## Protein content of non-failing human heart tissue (1 to 383 of 4216)

Heart tissue from human donors without heart failure was lysed in SDS and analysed by data-independent acquisition mass spectrometry. These samples are the non-failing control group in a study comparing them with hearts from patients with heart failure. Proteins are ranked by their estimated abundance within the tissue.

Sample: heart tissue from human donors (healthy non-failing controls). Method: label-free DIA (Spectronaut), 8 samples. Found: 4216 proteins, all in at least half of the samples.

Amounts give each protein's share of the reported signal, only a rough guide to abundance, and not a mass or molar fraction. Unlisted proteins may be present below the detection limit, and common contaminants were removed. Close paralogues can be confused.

rank	gene	protein	abundance (ppm)
1	ACTC1	Actin, alpha cardiac muscle 1	83000
2	MYH7	Myosin-7	55000
3	MYL3	Myosin light chain 3	49000
4	MYL2	Myosin regulatory light chain 2, ventricular/cardiac muscle isoform	37000
5	MB	Myoglobin	20000
6	ALB	Albumin	16000
7	SLC25A4	ADP/ATP translocase 1	16000
8	TPM2	Tropomyosin beta chain	15000
9	FABP3	Fatty acid-binding protein, heart	14000
10	ACTB	Actin, cytoplasmic 1	14000
11	MYL5	Myosin light chain 5	12000
12	TNNT2	Troponin T, cardiac muscle	11000
13	TNNI3	Troponin I, cardiac muscle	10000
14	ACTA1	Actin, alpha skeletal muscle	9700
15	ATP5F1A	ATP synthase F(1) complex subunit alpha, mitochondrial	9400
16	H4C1	Histone H4	9400
17	ATP5F1B	ATP synthase F(1) complex subunit beta, mitochondrial	8500
18	HBA1	Hemoglobin subunit alpha	7900
19	HBB	Hemoglobin subunit beta	7800
20	DES	Desmin	7800
21	MYBPC3	Myosin-binding protein C, cardiac-type	7700
22	ACTN2	Alpha-actinin-2	7600
23	GAPDH	Glyceraldehyde-3-phosphate dehydrogenase	7400
24	COX4I1	Cytochrome c oxidase subunit 4 isoform 1, mitochondrial	7400
25	CRYAB	Alpha-crystallin B chain	7300
26	SLC25A3	Solute carrier family 25 member 3	7300
27	COL1A1	Collagen alpha-1(I) chain	7300
28	CKMT2	Creatine kinase S-type, mitochondrial	6700
29	LDHB	L-lactate dehydrogenase B chain	6600
30	CKM	Creatine kinase M-type	6600
31	IDH2	Isocitrate dehydrogenase [NADP], mitochondrial	6400
32	MDH1	Malate dehydrogenase, cytoplasmic	6300
33	MYH6	Myosin-6	6300
34	ALDOA	Fructose-bisphosphate aldolase A	6200
35	TPM1	Tropomyosin alpha-1 chain	6200
36	H2AC11/H2AC20/H2AC18/…	Histone H2A type 1	5700
37	H2BC17	Histone H2B type 1-O	4800
38	ATP5PO	ATP synthase peripheral stalk subunit OSCP, mitochondrial	4700
39	VIM	Vimentin	4300
40	CYCS	Cytochrome c	3900
41	LDB3	LIM domain-binding protein 3	3800
42	GOT2	Aspartate aminotransferase, mitochondrial	3800
43	FHL2	Four and a half LIM domains protein 2	3700
44	COX6C	Cytochrome c oxidase subunit 6C	3700
45	FHL1	Four and a half LIM domains protein 1	3600
46	MDH2	Malate dehydrogenase, mitochondrial	3200
47	ATP5MG	ATP synthase F(0) complex subunit g, mitochondrial	3200
48	ACO2	Aconitate hydratase, mitochondrial	3200
49	MT-CO2	Cytochrome c oxidase subunit 2	3100
50	CSRP3	Cysteine and glycine-rich protein 3	3100
51	TTN	Titin	3100
52	PKM	Pyruvate kinase PKM	2900
53	HSPB1	Heat shock protein beta-1	2900
54	ATP5MF	ATP synthase F(0) complex subunit f, mitochondrial	2800
55	COL4A1	Collagen alpha-1(IV) chain	2700
56	COL1A2	Collagen alpha-2(I) chain	2700
57	VDAC1	Non-selective voltage-gated ion channel VDAC1	2600
58	ATP5F1C	ATP synthase F(1) complex subunit gamma, mitochondrial	2600
59	MYH1	Myosin-1	2600
60	FLNC	Filamin-C	2500
61	DECR1	2,4-dienoyl-CoA reductase [(3E)-enoyl-CoA-producing], mitochondrial	2500
62	VDAC2	Non-selective voltage-gated ion channel VDAC2	2500
63	ACAT1	Acetyl-CoA acetyltransferase, mitochondrial	2400
64	PGAM1	Phosphoglycerate mutase 1	2400
65	GOT1	Aspartate aminotransferase, cytoplasmic	2400
66	CS	Citrate synthase, mitochondrial	2300
67	H3-3A	Histone H3.3	2300
68	SERPINA1	Alpha-1-antitrypsin	2300
69	UQCRC2	Cytochrome b-c1 complex subunit 2, mitochondrial	2200
70	HADHB	Trifunctional enzyme subunit beta, mitochondrial	2200
71	UQCRQ	Cytochrome b-c1 complex subunit 8	2200
72	HADHA	Trifunctional enzyme subunit alpha, mitochondrial	2200
73	PEBP1	Phosphatidylethanolamine-binding protein 1	2100
74	FBN1	Fibrillin-1	2100
75	SOD2	Superoxide dismutase [Mn], mitochondrial	2000
76	PFKM	ATP-dependent 6-phosphofructokinase, muscle type	2000
77	IGHG1	Immunoglobulin heavy constant gamma 1	2000
78	LMNB2	Lamin-B2	2000
79	ETFB	Electron transfer flavoprotein subunit beta	1900
80	ACADVL	Very long-chain specific acyl-CoA dehydrogenase, mitochondrial	1900
81	EEF1A2	Elongation factor 1-alpha 2	1900
82	AK1	Adenylate kinase isoenzyme 1	1900
83	NNT	NAD(P) transhydrogenase, mitochondrial	1900
84	PPIA	Peptidyl-prolyl cis-trans isomerase A	1900
85	PMP2	Myelin P2 protein	1800
86	TPM3	Tropomyosin alpha-3 chain	1800
87	APCS	Serum amyloid P-component	1800
88	COL6A1	Collagen alpha-1(VI) chain	1800
89	HSPA1A/HSPA1B	Heat shock 70 kDa protein 1A	1800
90	CTSD	Cathepsin D	1700
91	TNNC1	Troponin C, slow skeletal and cardiac muscles	1700
92	ACAA2	3-ketoacyl-CoA thiolase, mitochondrial	1700
93	TUBA1B	Tubulin alpha-1B chain	1600
94	PRDX2	Peroxiredoxin-2	1500
95	TUBB4B	Tubulin beta-4B chain	1500
96	ATP2A2	Sarcoplasmic/endoplasmic reticulum calcium ATPase 2	1500
97	TPI1	Triosephosphate isomerase	1500
98	UQCRB	Cytochrome b-c1 complex subunit 7	1500
99	PRDX1	Peroxiredoxin-1	1500
100	MGST3	Glutathione S-transferase 3, mitochondrial	1500
101	COL6A2	Collagen alpha-2(VI) chain	1500
102	MYOZ2	Myozenin-2	1500
103	ATP5F1E	ATP synthase F(1) complex subunit epsilon, mitochondrial	1500
104	PDHA1	Pyruvate dehydrogenase E1 component subunit alpha, somatic form, mitochondrial	1500
105	UQCRFS1	Cytochrome b-c1 complex subunit Rieske, mitochondrial	1400
106	MYOM1	Myomesin-1	1400
107	HSPA2	Heat shock-related 70 kDa protein 2	1400
108	PGK1	Phosphoglycerate kinase 1	1400
109	PDHB	Pyruvate dehydrogenase E1 component subunit beta, mitochondrial	1400
110	SUCLG1	Succinate--CoA ligase [ADP/GDP-forming] subunit alpha, mitochondrial	1400
111	LGALS1	Galectin-1	1400
112	CFL1	Cofilin-1	1400
113	UQCRC1	Cytochrome b-c1 complex subunit 1, mitochondrial	1400
114	COX6A2	Cytochrome c oxidase subunit 6A2, mitochondrial	1400
115	SORBS2	Sorbin and SH3 domain-containing protein 2	1400
116	H1-4	Histone H1.4	1400
117	VDAC3	Non-selective voltage-gated ion channel VDAC3	1400
118	SOD1	Superoxide dismutase [Cu-Zn]	1400
119	CYC1	Cytochrome c1, heme protein, mitochondrial	1300
120	ALDOC	Fructose-bisphosphate aldolase C	1300
121	MYL4	Myosin light chain 4	1300
122	FH	Fumarate hydratase, mitochondrial	1300
123	MYOM2	Myomesin-2	1300
124	GPI	Glucose-6-phosphate isomerase	1300
125	PDLIM5	PDZ and LIM domain protein 5	1300
126	ATP5PD	ATP synthase peripheral stalk subunit d, mitochondrial	1300
127	COX5B	Cytochrome c oxidase subunit 5B, mitochondrial	1200
128	NDUFV1	NADH dehydrogenase [ubiquinone] flavoprotein 1, mitochondrial	1200
129	HP	Haptoglobin	1200
130	ETFA	Electron transfer flavoprotein subunit alpha, mitochondrial	1200
131	ATP5PB	ATP synthase peripheral stalk subunit b, mitochondrial	1200
132	DLD	Dihydrolipoyl dehydrogenase, mitochondrial	1200
133	IGKC	Immunoglobulin kappa constant	1200
134	HADH	Hydroxyacyl-coenzyme A dehydrogenase, mitochondrial	1200
135	SDHA	Succinate dehydrogenase [ubiquinone] flavoprotein subunit, mitochondrial	1200
136	HSPE1	10 kDa heat shock protein, mitochondrial	1200
137	NDUFA4	Cytochrome c oxidase subunit NDUFA4	1200
138	COL6A3	Collagen alpha-3(VI) chain	1200
139	ACADM	Medium-chain specific acyl-CoA dehydrogenase, mitochondrial	1100
140	YWHAB	14-3-3 protein beta/alpha	1100
141	NIPSNAP2	Protein NipSnap homolog 2	1100
142	NDUFB9	NADH dehydrogenase [ubiquinone] 1 beta subcomplex subunit 9	1100
143	TF	Serotransferrin	1100
144	ATP5ME	ATP synthase F(0) complex subunit e, mitochondrial	1100
145	NDUFA9	NADH dehydrogenase [ubiquinone] 1 alpha subcomplex subunit 9, mitochondrial	1100
146	ENO3	Beta-enolase	1000
147	TUFM	Elongation factor Tu, mitochondrial	1000
148	OGDH	2-oxoglutarate dehydrogenase complex component E1	1000
149	CASQ2	Calsequestrin-2	1000
150	HSPA8	Heat shock cognate 71 kDa protein	1000
151	NDUFS1	NADH-ubiquinone oxidoreductase 75 kDa subunit, mitochondrial	980
152	HSPB7	Heat shock protein beta-7	970
153	NDUFB10	NADH dehydrogenase [ubiquinone] 1 beta subcomplex subunit 10	950
154	MAOB	Amine oxidase [flavin-containing] B	950
155	SDHB	Succinate dehydrogenase [ubiquinone] iron-sulfur subunit, mitochondrial	950
156	UQCR10	Cytochrome b-c1 complex subunit 9	940
157	NDUFA12	NADH dehydrogenase [ubiquinone] 1 alpha subcomplex subunit 12	940
158	PLN	Phospholamban	930
159	ECH1	Delta(3,5)-Delta(2,4)-dienoyl-CoA isomerase, mitochondrial	920
160	COX5A	Cytochrome c oxidase subunit 5A, mitochondrial	900
161	HRC	Sarcoplasmic reticulum histidine-rich calcium-binding protein	900
162	SLC25A11	Mitochondrial 2-oxoglutarate/malate carrier protein	900
163	NDUFB7	NADH dehydrogenase [ubiquinone] 1 beta subcomplex subunit 7	900
164	NDUFB4	NADH dehydrogenase [ubiquinone] 1 beta subcomplex subunit 4	890
165	HSP90AB1	Heat shock protein HSP 90-beta	880
166	NDUFA6	NADH dehydrogenase [ubiquinone] 1 alpha subcomplex subunit 6	880
167	LDHA	L-lactate dehydrogenase A chain	880
168	OXCT1	Succinyl-CoA:3-ketoacid coenzyme A transferase 1, mitochondrial	870
169	HSPA9	Stress-70 protein, mitochondrial	870
170	CAVIN1	Caveolae-associated protein 1	860
171	NDUFA11	NADH dehydrogenase [ubiquinone] 1 alpha subcomplex subunit 11	860
172	TGM2	Protein-glutamine gamma-glutamyltransferase 2	860
173	LMNA	Prelamin-A/C	860
174	NDUFS7	NADH dehydrogenase [ubiquinone] iron-sulfur protein 7, mitochondrial	860
175	ACSL1	Long-chain-fatty-acid--CoA ligase 1	840
176	H2BC12L	Histone H2B type F-S	840
177	COX6B1	Cytochrome c oxidase subunit 6B1	810
178	PFN1	Profilin-1	810
179	NDUFA13	NADH dehydrogenase [ubiquinone] 1 alpha subcomplex subunit 13	810
180	NEBL	Nebulette	810
181	MYOM3	Myomesin-3	810
182	NDUFS6	NADH dehydrogenase [ubiquinone] iron-sulfur protein 6, mitochondrial	790
183	RDX	Radixin	780
184	DLST	Dihydrolipoyllysine-residue succinyltransferase component of 2-oxoglutarate dehydrogenase complex, mitochondrial	770
185	CRYM	Ketimine reductase mu-crystallin	760
186	RPS27A	Ubiquitin-ribosomal protein eS31 fusion protein	760
187	SUCLA2	Succinate--CoA ligase [ADP-forming] subunit beta, mitochondrial	760
188	PYGB	Glycogen phosphorylase, brain form	760
189	ATP5MK	ATP synthase F(0) complex subunit k, mitochondrial	750
190	PGM1	Phosphoglucomutase-1	740
191	PRDX6	Peroxiredoxin-6	740
192	PRDX3	Thioredoxin-dependent peroxide reductase, mitochondrial	740
193	CYB5R1	NADH-cytochrome b5 reductase 1	740
194	HSPG2	Basement membrane-specific heparan sulfate proteoglycan core protein	740
195	COL3A1	Collagen alpha-1(III) chain	740
196	NDUFB3	NADH dehydrogenase [ubiquinone] 1 beta subcomplex subunit 3	730
197	HK1	Hexokinase-1	730
198	NDUFS3	NADH dehydrogenase [ubiquinone] iron-sulfur protein 3, mitochondrial	720
199	PHB2	Prohibitin-2	720
200	HSPD1	60 kDa heat shock protein, mitochondrial	720
201	NME2	Nucleoside diphosphate kinase B	710
202	PARK7	Parkinson disease protein 7	710
203	NDUFC2	NADH dehydrogenase [ubiquinone] 1 subunit C2	700
204	GSN	Gelsolin	690
205	CISD1	CDGSH iron-sulfur domain-containing protein 1	680
206	IMMT	MICOS complex subunit MIC60	680
207	AIFM1	Apoptosis-inducing factor 1, mitochondrial	680
208	COL4A2	Collagen alpha-2(IV) chain	680
209	COL4A3	Collagen alpha-3(IV) chain	680
210	GSTO1	Glutathione S-transferase omega-1	670
211	IGHG2	Immunoglobulin heavy constant gamma 2	660
212	DSTN	Destrin	660
213	PHB1	Prohibitin 1	640
214	LAMC1	Laminin subunit gamma-1	640
215	ALDH2	Aldehyde dehydrogenase, mitochondrial	640
216	NDUFA8	NADH dehydrogenase [ubiquinone] 1 alpha subcomplex subunit 8	630
217	GSTP1	Glutathione S-transferase P	630
218	ECHS1	Enoyl-CoA hydratase, mitochondrial	620
219	NDUFS5	NADH dehydrogenase [ubiquinone] iron-sulfur protein 5	620
220	HSP90AA1	Heat shock protein HSP 90-alpha	620
221	IGLC3	Immunoglobulin lambda constant 3	620
222	NDUFS2	NADH dehydrogenase [ubiquinone] iron-sulfur protein 2, mitochondrial	620
223	FTH1	Ferritin heavy chain	620
224	VCL	Vinculin	620
225	SERPINA3	Alpha-1-antichymotrypsin	610
226	MYL6	Myosin light polypeptide 6	610
227	KGD4	Alpha-ketoglutarate dehydrogenase component 4	600
228	VTN	Vitronectin	600
229	CRIP2	Cysteine-rich protein 2	600
230	ENO1	Alpha-enolase	600
231	HSPA5	Endoplasmic reticulum chaperone BiP	590
232	NDUFV2	NADH dehydrogenase [ubiquinone] flavoprotein 2, mitochondrial	590
233	VAPA	Vesicle-associated membrane protein-associated protein A	580
234	SLC25A12	Electrogenic aspartate/glutamate antiporter SLC25A12, mitochondrial	580
235	ATP5F1D	ATP synthase F(1) complex subunit delta, mitochondrial	580
236	ATP5IF1	ATPase inhibitor, mitochondrial	570
237	ANXA2	Annexin A2	560
238	PGAM2	Phosphoglycerate mutase 2	560
239	PKP2	Plakophilin-2	560
240	ANXA6	Annexin A6	560
241	AKR1B1	Aldo-keto reductase family 1 member B1	560
242	ATP1B1	Sodium/potassium-transporting ATPase subunit beta-1	560
243	CPT1B	Carnitine O-palmitoyltransferase 1, muscle isoform	550
244	DSP	Desmoplakin	550
245	CHCHD3	MICOS complex subunit MIC19	550
246	MT-ATP6	ATP synthase F(0) complex subunit a	550
247	SRL	Sarcalumenin	540
248	MIX23	Protein MIX23	540
249	CD36	Platelet glycoprotein 4	540
250	PRDX5	Peroxiredoxin-5, mitochondrial	540
251	NDUFA2	NADH dehydrogenase [ubiquinone] 1 alpha subcomplex subunit 2	540
252	SLC25A5	ADP/ATP translocase 2	540
253	HSDL2	Hydroxysteroid dehydrogenase-like protein 2	530
254	NDUFA10	NADH dehydrogenase [ubiquinone] 1 alpha subcomplex subunit 10, mitochondrial	530
255	TPP1	Tripeptidyl-peptidase 1	530
256	ATP5MJ	ATP synthase F(0) complex subunit j, mitochondrial	530
257	H1-0	Histone H1.0	520
258	CYB5R3	NADH-cytochrome b5 reductase 3	520
259	FLNA	Filamin-A	510
260	DEFA1	Neutrophil defensin 1	510
261	DLAT	Dihydrolipoyllysine-residue acetyltransferase component of pyruvate dehydrogenase complex, mitochondrial	500
262	GATD3	Glutamine amidotransferase-like class 1 domain-containing protein 3, mitochondrial	500
263	CKB	Creatine kinase B-type	500
264	SPTBN1	Spectrin beta chain, non-erythrocytic 1	500
265	DCN	Decorin	500
266	NDUFA7	NADH dehydrogenase [ubiquinone] 1 alpha subcomplex subunit 7	490
267	EEF2	Elongation factor 2	490
268	UGP2	UTP--glucose-1-phosphate uridylyltransferase	490
269	H1-2	Histone H1.2	490
270	ORM1	Alpha-1-acid glycoprotein 1	480
271	NDUFS4	NADH dehydrogenase [ubiquinone] iron-sulfur protein 4, mitochondrial	470
272	NDUFB5	NADH dehydrogenase [ubiquinone] 1 beta subcomplex subunit 5, mitochondrial	460
273	CD59	CD59 glycoprotein	460
274	TINAGL1	Tubulointerstitial nephritis antigen-like	460
275	DPYSL2	Dihydropyrimidinase-related protein 2	460
276	ASAH1	Acid ceramidase	450
277	FABP4	Fatty acid-binding protein, adipocyte	450
278	APOO	MICOS complex subunit MIC26	450
279	IDH3A	Isocitrate dehydrogenase [NAD] subunit alpha, mitochondrial	450
280	AK3	GTP:AMP phosphotransferase AK3, mitochondrial	450
281	TCAP	Telethonin	440
282	PGM5	Phosphoglucomutase-like protein 5	440
283	YWHAG	14-3-3 protein gamma	440
284	APOA1	Apolipoprotein A-I	430
285	ACOT1	Acyl-coenzyme A thioesterase 1	430
286	BSG	Basigin	420
287	MAOA	Amine oxidase [flavin-containing] A	420
288	ECI1	Enoyl-CoA delta isomerase 1, mitochondrial	420
289	EIF2S3	Eukaryotic translation initiation factor 2 subunit 3	410
290	CTSB	Cathepsin B	410
291	SERPINB6	Serpin B6	410
292	IDH3B	Isocitrate dehydrogenase [NAD] subunit beta, mitochondrial	410
293	PSAP	Prosaposin	410
294	DPT	Dermatopontin	410
295	ETFDH	Electron transfer flavoprotein-ubiquinone oxidoreductase, mitochondrial	400
296	ANXA5	Annexin A5	400
297	IGHA1	Immunoglobulin heavy constant alpha 1	400
298	IDH3G	Isocitrate dehydrogenase [NAD] subunit gamma, mitochondrial	400
299	GYG1	Glycogenin-1	390
300	COX7A1	Cytochrome c oxidase subunit 7A1, mitochondrial	390
301	PGD	6-phosphogluconate dehydrogenase, decarboxylating	390
302	HIBADH	3-hydroxyisobutyrate dehydrogenase, mitochondrial	390
303	GPNMB	Transmembrane glycoprotein NMB	390
304	TUBA4A	Tubulin alpha-4A chain	390
305	ATP1A2	Sodium/potassium-transporting ATPase subunit alpha-2	390
306	BDH1	D-beta-hydroxybutyrate dehydrogenase, mitochondrial	390
307	ELN	Elastin	390
308	ABLIM1	Actin-binding LIM protein 1	390
309	ACTN1	Alpha-actinin-1	380
310	FABP5	Fatty acid-binding protein 5	380
311	GPD1L	Glycerol-3-phosphate dehydrogenase 1-like protein	380
312	NDUFB6	NADH dehydrogenase [ubiquinone] 1 beta subcomplex subunit 6	370
313	ADH5	Alcohol dehydrogenase class-3	370
314	SUCLG2	Succinate--CoA ligase [GDP-forming] subunit beta, mitochondrial	370
315	RAN	GTP-binding nuclear protein Ran	370
316	RPS18	Small ribosomal subunit protein uS13	370
317	HPX	Hemopexin	370
318	SAMM50	Sorting and assembly machinery component 50 homolog	370
319	HSP90B1	Endoplasmin	360
320	YWHAZ	14-3-3 protein zeta/delta	360
321	FAM162A	Protein FAM162A	360
322	YWHAE	14-3-3 protein epsilon	360
323	LAMA2	Laminin subunit alpha-2	360
324	CFL2	Cofilin-2	360
325	ADPRHL1	Inactive ADP-ribosyltransferase ARH2	360
326	FGB	Fibrinogen beta chain	360
327	ARL6IP5	PRA1 family protein 3	360
328	SGCD	Delta-sarcoglycan	360
329	HSPB6	Heat shock protein beta-6	360
330	DCXR	L-xylulose reductase	350
331	CAV1	Caveolin-1	350
332	ANXA11	Annexin A11	350
333	MPC1	Mitochondrial pyruvate carrier 1	350
334	NID2	Nidogen-2	350
335	NID1	Nidogen-1	340
336	TUBB	Tubulin beta chain	340
337	WDR1	WD repeat-containing protein 1	340
338	SLC25A20	Mitochondrial carnitine/acylcarnitine carrier protein	340
339	ECPAS	Proteasome adapter and scaffold protein ECM29	340
340	RAB1B	Ras-related protein Rab-1B	340
341	HINT1	Adenosine 5'-monophosphoramidase HINT1	340
342	MPC2	Mitochondrial pyruvate carrier 2	340
343	PRKAR1A	cAMP-dependent protein kinase type I-alpha regulatory subunit	330
344	SSBP1	Single-stranded DNA-binding protein, mitochondrial	330
345	APOH	Beta-2-glycoprotein 1	330
346	BCAT2	Branched-chain-amino-acid aminotransferase, mitochondrial	330
347	FUNDC2	FUN14 domain-containing protein 2	330
348	PHPT1	14 kDa phosphohistidine phosphatase	320
349	ABCB6	ATP-binding cassette sub-family B member 6	320
350	NDUFS8	NADH dehydrogenase [ubiquinone] iron-sulfur protein 8, mitochondrial	320
351	SORBS1	Sorbin and SH3 domain-containing protein 1	320
352	FN1	Fibronectin	310
353	GLUD1	Glutamate dehydrogenase 1, mitochondrial	310
354	NDUFA1	NADH dehydrogenase [ubiquinone] 1 alpha subcomplex subunit 1	310
355	RAP1B	Ras-related protein Rap-1b	310
356	FGG	Fibrinogen gamma chain	310
357	AK4	Adenylate kinase 4, mitochondrial	310
358	CAVIN3	Caveolae-associated protein 3	310
359	CRAT	Carnitine O-acetyltransferase	310
360	CAMK2B	Calcium/calmodulin-dependent protein kinase type II subunit beta	310
361	RPS15A	Small ribosomal subunit protein uS8	310
362	GNB2	Guanine nucleotide-binding protein G(I)/G(S)/G(T) subunit beta-2	300
363	ESD	S-formylglutathione hydrolase	300
364	FGA	Fibrinogen alpha chain	300
365	SMYD1	Histone-lysine N-methyltransferase SMYD1	300
366	XIRP1	Xin actin-binding repeat-containing protein 1	300
367	CAVIN2	Caveolae-associated protein 2	300
368	EHD2	EH domain-containing protein 2	300
369	RPL6	Large ribosomal subunit protein eL6	290
370	PCMT1	Protein-L-isoaspartate(D-aspartate) O-methyltransferase	290
371	PDLIM1	PDZ and LIM domain protein 1	290
372	ACTN4	Alpha-actinin-4	290
373	OPA1	Dynamin-like GTPase OPA1, mitochondrial	290
374	CDH13	Cadherin-13	290
375	ARHGDIA	Rho GDP-dissociation inhibitor 1	290
376	PLEC	Plectin	290
377	PPIB	Peptidyl-prolyl cis-trans isomerase B	290
378	PSMA1	Proteasome subunit alpha type-1	290
379	FKBP1A	Peptidyl-prolyl cis-trans isomerase FKBP1A	290
380	NRAP	Nebulin-related-anchoring protein	280
381	OGN	Mimecan	280
382	CSTB	Cystatin-B	270
383	EPDR1	Mammalian ependymin-related protein 1	270

Contractile proteins lead the ranking: cardiac actin, the beta-myosin heavy chain MYH7, the ventricular light chains and cardiac troponins T and I. Myoglobin, creatine kinases and the ATP synthase and cytochrome c oxidase subunits are also near the top, as expected for an oxidative muscle. Albumin and both hemoglobin chains rank highly because the tissue holds blood, and collagen I reflects the cardiac extracellular matrix.